Uncharacterized protein YjiN (yjiN), Escherichia coli

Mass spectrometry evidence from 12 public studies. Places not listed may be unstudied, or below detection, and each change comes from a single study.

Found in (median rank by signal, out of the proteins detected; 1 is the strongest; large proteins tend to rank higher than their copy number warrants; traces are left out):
- cultured cells [no. 1100 of 2500 (6 studies, 850 to 1500)]
- biofilm [no. 1600 of 2500 (1 study)]

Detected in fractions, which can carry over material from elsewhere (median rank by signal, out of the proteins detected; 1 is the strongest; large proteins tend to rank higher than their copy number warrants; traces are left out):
- cultured cells, membranes [no. 340 of 1300 (1 study)]
- cultured cells, protein aggregates [no. 570 of 2400 (1 study)]
- cultured cells, membrane vesicles, gradient fraction 4 [no. 520 of 2000 (1 study)]

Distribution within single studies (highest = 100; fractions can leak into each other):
- fractions of cultured cells: membrane vesicles, gradient fraction 4 100, membrane vesicles, gradient fraction 3 88, membrane vesicles, gradient fraction 5 77, membrane vesicles, gradient fraction 2 66, down to membrane vesicles, gradient fraction 8 28
- fractions of cultured cells: Tris/SDS-soluble fraction 100, Tris/Triton X-100-soluble fraction 66

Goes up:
- early stationary phase vs exponential phase — Escherichia coli K-12 DH5α cells grown in M9LB medium — 1.7-fold (n=3)
- sdsR deletion vs wild type — Escherichia coli K-12 MG1655 cells grown in Gutnick minimal medium and nitrogen-starved for 24 h — 1.4-fold (n=3)

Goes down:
- hfq deletion vs wild type — Escherichia coli K-12 MG1655 cells grown in Gutnick minimal medium and nitrogen-starved for 24 h — 2.2-fold (n=3)

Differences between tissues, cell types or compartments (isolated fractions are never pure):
- Tris/Triton X-100-soluble fraction vs Tris-soluble fraction — Escherichia coli K-12 MG1655 cells grown in LB to early stationary phase — quantified only in Triton-soluble (n=3)
- Tris/SDS-soluble fraction vs Tris-soluble fraction — Escherichia coli K-12 MG1655 cells grown in LB to early stationary phase — quantified only in SDS-soluble (n=3)